== gas-1 (Probable NADH dehydrogenase [ubiquinone] iron-sulfur protein 2, mitochondrial), Caenorhabditis elegans [Q93873] ==

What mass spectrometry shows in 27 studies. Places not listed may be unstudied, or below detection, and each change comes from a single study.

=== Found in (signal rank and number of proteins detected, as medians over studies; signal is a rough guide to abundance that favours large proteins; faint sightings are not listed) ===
whole animal | rank 530 of 4700 (4 studies, 270 to 650)
intestine | rank 390 of 2100 (1 study)
L4 larva | rank 560 of 3800 (2 studies, 550 to 570)
young adult | rank 690 of 4900 (3 studies, 480 to 1100)
whole body | rank 730 of 5100 (7 studies, 290 to 1700)
larva | rank 680 of 3300 (1 study)
whole organism | rank 820 of 3800 (7 studies, 410 to 1800)
gonad | rank 780 of 2500 (1 study)
dauer larva | rank 900 of 3100 (1 study)
gravid adult | rank 1000 of 3400 (1 study)
adult worm | rank 920 of 2100 (1 study)

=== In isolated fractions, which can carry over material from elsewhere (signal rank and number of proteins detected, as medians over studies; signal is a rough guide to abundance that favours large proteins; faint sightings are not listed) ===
whole animal, polysomes | rank 270 of 2900 (1 study)
L4 larva, mitochondria | rank 410 of 5900 (1 study)
whole animal, insoluble fraction | rank 410 of 3900 (1 study)
whole-animal lysate, insoluble fraction | rank 780 of 2700 (1 study)

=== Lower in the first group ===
whole adult C. elegans worms; day 5 vs day 1 of adulthood, wild type: 1.9x (n=4)
whole adult C. elegans worms; day 15 vs day 1 of adulthood, wild type: 2.6x (n=4)

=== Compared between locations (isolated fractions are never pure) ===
Caenorhabditis elegans; gonad vs intestine, single-worm tissue: 3.6x lower (n=6)
Caenorhabditis elegans; gonad vs intestine, tissue pooled from five worms: 5.2x lower (n=4)
Caenorhabditis elegans; gonad vs intestine: 100x lower (n=3)